Glycine max LOC100781483 – Cyclase

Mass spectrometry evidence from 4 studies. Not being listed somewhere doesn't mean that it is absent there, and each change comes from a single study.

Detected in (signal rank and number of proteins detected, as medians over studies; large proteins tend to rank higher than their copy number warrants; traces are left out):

• leaf  rank 830 of 1900 (1 study)
• root  rank 1600 of 5500 (1 study)
• alternative protein food  rank 1800 of 4300 (1 study)
• radicle  rank 1800 of 3100 (1 study)